Pccb Propionyl-CoA carboxylase beta chain, mitochondrial, Rattus norvegicus

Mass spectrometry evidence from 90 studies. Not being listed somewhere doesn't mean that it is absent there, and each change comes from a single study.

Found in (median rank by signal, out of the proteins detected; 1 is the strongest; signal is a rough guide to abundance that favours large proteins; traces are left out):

left ventricle — rank 150 of 5400 (1 study)
right atrium — rank 180 of 5700 (1 study)
left atrium — rank 180 of 5600 (1 study)
right ventricle — rank 170 of 3200 (2 studies, 130 to 210)
heart left ventricle — rank 190 of 3000 (6 studies, 47 to 370)
heart — rank 230 of 2100 (13 studies, middle half 210 to 290)
heart ventricle — rank 240 of 2100 (1 study)
cerebellum molecular layer — rank 400 of 5100 (1 study)
cerebellar white matter — rank 410 of 4900 (1 study)
kidney tubules — rank 460 of 5900 (1 study)
submandibular gland — rank 460 of 4700 (1 study)
kidney — rank 460 of 4000 (6 studies, 320 to 560)
atrial cardiomyocytes — rank 530 of 4400 (1 study)
liver — rank 550 of 3300 (13 studies, middle half 390 to 650)
glomerulus — rank 780 of 6200 (1 study)
neurointermediate lobe of pituitary — rank 860 of 7400 (2 studies, 830 to 880)
primary hepatocytes — rank 500 of 2200 (1 study)
trigeminal ganglion — rank 760 of 4800 (1 study)
lateral septum — rank 770 of 3800 (1 study)
colon — rank 570 of 1800 (1 study)
R28 cells — rank 950 of 4200 (1 study)
cardiomyocytes — rank 880 of 3500 (4 studies, 370 to 1500)
muscle — rank 570 of 1400 (1 study)
frontal cortex — rank 1100 of 5800 (2 studies, 980 to 1300)
plantaris muscle — rank 520 of 1100 (1 study)
spinal cord — rank 1200 of 5500 (4 studies, 490 to 1400)
Sertoli cells — rank 1100 of 4400 (1 study)
cardiomyocyte-neuron co-culture — rank 820 of 2500 (1 study)
cochlea — rank 740 of 2000 (1 study)
skeletal muscle — rank 890 of 2600 (2 studies, 840 to 930)
medial amygdala — rank 1200 of 4500 (1 study)
medial prefrontal cortex — rank 1200 of 4500 (1 study)
bone marrow mesenchymal stromal cells — rank 1600 of 7300 (1 study)
oligodendrocyte precursor cells — rank 1100 of 3400 (1 study)
hippocampus — rank 1300 of 4400 (9 studies, middle half 1100 to 1400)
lung — rank 1600 of 5100 (3 studies, 1000 to 1800)
visual cortex — rank 960 of 1900 (1 study)
ovary — rank 1100 of 2400 (1 study)
primitive heart tube — rank 2000 of 7100 (1 study)
nucleus accumbens — rank 1800 of 5900 (2 studies, 1600 to 2100)
neocortex — rank 1400 of 3300 (1 study)
NR8383 cells — rank 2000 of 6000 (1 study)
brain — rank 1400 of 2800 (6 studies, 1200 to 1700)
testis — rank 1600 of 3100 (3 studies, 1500 to 1800)
cortical neurons — rank 2100 of 4700 (1 study)
spermatocytes — rank 2200 of 4300 (1 study)
cardiac fibroblasts — rank 1800 of 2800 (1 study)
thymus — rank 2200 of 3800 (1 study)
heart primordium — rank 3300 of 7200 (1 study)
astrocytes — rank 2500 of 3700 (1 study)
cultured neuronal cells — rank 3600 of 6300 (1 study)
INS-1E cells — rank 5500 of 10000 (1 study)

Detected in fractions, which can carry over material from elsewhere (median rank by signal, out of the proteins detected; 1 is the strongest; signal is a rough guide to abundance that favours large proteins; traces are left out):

heart, mitochondria — rank 140 of 790 (1 study)
right ventricle, mitochondria — rank 290 of 2500 (1 study)
liver, microsomes — rank 580 of 5400 (1 study)
cardiomyocytes, membranes and myofilaments — rank 320 of 1500 (1 study)
frontal cortex, synaptosomes — rank 680 of 6700 (1 study)

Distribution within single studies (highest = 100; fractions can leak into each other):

right ventricle 100, left ventricle 97, left atrium 49, right atrium 49
heart 100, kidney 63, liver 54, skeletal muscle 18, down to spleen 3
kidney 100, skeletal muscle 22, lung 10, testis 9
kidney 100, skeletal muscle 18, lung 10, testis 8
kidney 100, liver 84, brain 37, testis 24
microvascular fragment spheroids 100, angiotumoroids 59, tumor cell spheroids 41

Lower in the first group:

angiotumoroid (tumor cells plus microvascular fragments) vs microvascular fragment spheroid, in angiotumoroids of primary rat breast tumor cells co-cultured with adipose-derived microvascular fragments in low-attachment culture vs spheroids of rat adipose-derived microvascular fragments grown in low-attachment culture: 1.6-fold (n=4)
15 days vs day of myocardial infarction, untreated, in heart tissue of rats: 2.2-fold (n=3)
Tbx18 transduction vs GFP transduction, in neonatal rat ventricular myocytes in culture: 1.3-fold (n=5)

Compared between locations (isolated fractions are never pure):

brain vs liver, in Rattus norvegicus: 2.4-fold lower (n=3)
cardiac fibroblasts vs cardiomyocytes, in Rattus norvegicus: 3-fold lower (n=3)
kidney vs lung, in Rattus norvegicus: 14-fold higher (n=8, technical repeats)
tubules vs glomeruli, after ex vivo perifusion, in Rattus norvegicus: 2.5-fold higher (n=3)
left atrium vs left ventricle, in heart tissue of rats: 2-fold lower (n=3)
liver vs brain, in Rattus norvegicus: 5.5-fold higher (n=8, technical repeats)
lung vs kidney, in Rattus norvegicus: 10-fold lower (n=4)
right atrium vs right ventricle, in heart tissue of rats: 2-fold lower (n=3)
skeletal muscle vs heart, in Rattus norvegicus: 4.8-fold lower (n=8, technical repeats)
leg muscle vs kidney, in Rattus norvegicus: 4-fold lower (n=4)
testis vs liver, both fresh frozen, in Rattus norvegicus: 4.4-fold lower (n=4)
testis vs kidney, in Rattus norvegicus: 11-fold lower (n=4)
testis vs liver, in Rattus norvegicus: 3.1-fold lower (n=3)